Title: Chlamydomonas reinhardtii MST1 – Mastigoneme-like flagellar protein

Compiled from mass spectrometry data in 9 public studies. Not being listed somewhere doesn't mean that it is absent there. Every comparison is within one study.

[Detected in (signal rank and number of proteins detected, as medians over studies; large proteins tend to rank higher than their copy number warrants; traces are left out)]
- cultured cells  no. 860 of 2400 (6 studies, 540 to 1200)

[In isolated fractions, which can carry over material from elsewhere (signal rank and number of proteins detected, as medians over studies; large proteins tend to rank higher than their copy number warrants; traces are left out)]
- cultured cells, extracellular vesicles  no. 7 of 1400 (1 study)
- cultured cells, culture medium  no. 6 of 690 (1 study)
- flagella, membrane and matrix  no. 14 of 560 (1 study)
- cilia  no. 34 of 940 (1 study)